## SLC25A10 Uncharacterized protein, Canis lupus [F6XRN5]

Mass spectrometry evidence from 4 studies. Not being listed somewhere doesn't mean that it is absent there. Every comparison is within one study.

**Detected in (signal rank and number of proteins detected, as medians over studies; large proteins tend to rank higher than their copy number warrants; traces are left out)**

- MDCK cells (Canis lupus familiaris with Influenza A virus)  #910 of 1300 (1 study)
- mammary tumor  #1400 of 2000 (1 study)
- endothelial colony-forming cells  #3100 of 7200 (1 study)

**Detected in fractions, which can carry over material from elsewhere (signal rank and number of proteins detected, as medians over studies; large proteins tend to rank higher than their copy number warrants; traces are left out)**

- cecum, mucus  #500 of 2700 (1 study)
- distal colon, mucus  #650 of 3600 (1 study)
- proximal colon, mucus  #690 of 3200 (1 study)
- jejunum, mucus  #830 of 3500 (1 study)
- duodenum, mucus  #840 of 3300 (1 study)